**Protein TCL1B2 (Tcl1b2), Mus musculus**

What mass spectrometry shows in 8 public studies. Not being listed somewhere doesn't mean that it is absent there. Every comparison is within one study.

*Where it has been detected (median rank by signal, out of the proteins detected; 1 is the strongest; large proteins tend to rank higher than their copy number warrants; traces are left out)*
late 2-cell embryo | #510 of 5200 (2 studies, 220 to 790)
oocytes and preimplantation embryos | #540 of 2600 (1 study)
2-cell embryo | #530 of 1800 (2 studies, 480 to 570)
morula | #720 of 3500 (2 studies, 330 to 1100)
MII oocytes | #890 of 5200 (3 studies, 350 to 1500)
late 1-cell embryo | #950 of 5200 (2 studies, 280 to 1600)
4-cell embryo | #620 of 2000 (3 studies, 240 to 780)
8-cell embryo | #920 of 2400 (3 studies, 320 to 1000)
1-cell embryo | #880 of 2000 (2 studies, 800 to 950)
metaphase II oocytes | #830 of 1600 (1 study)
oocytes | #1200 of 2900 (2 studies, 620 to 1800)
full-grown oocytes | #2800 of 4200 (1 study)

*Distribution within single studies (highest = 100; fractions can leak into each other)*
late 2-cell embryo 100, 4-cell embryo 98, late 1-cell embryo 73, morula 72, down to blastocyst 17

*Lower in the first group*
4F mini-oocytes (day 21) vs in vivo fully grown oocytes [oocyte-like cells (mini-oocytes) induced in culture from mouse embryonic stem cells vs fully grown oocytes collected from ovaries of mice]: 4.7x (n=3)
8F mini-oocytes (day 21) vs in vivo fully grown oocytes [oocyte-like cells (mini-oocytes) induced in culture from mouse embryonic stem cells vs fully grown oocytes collected from ovaries of mice]: 7.3x (n=3)